prkacbb cAMP-dependent protein kinase in Danio rerio

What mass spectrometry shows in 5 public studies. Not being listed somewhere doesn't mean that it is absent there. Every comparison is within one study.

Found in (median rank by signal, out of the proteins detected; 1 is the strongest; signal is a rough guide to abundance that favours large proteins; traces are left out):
sperm  no. 1900 of 4700 (1 study)
eye  no. 1600 of 2700 (1 study)
PAC2 cells  no. 2900 of 6400 (1 study)
embryo  no. 4000 of 7700 (1 study)
larval trunk  no. 3900 of 5700 (1 study)

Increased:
zebrafish PAC2 embryonic cell line cultured cells; day 28 (late stationary phase) vs day 4 (early exponential phase): 1.6-fold (n=3)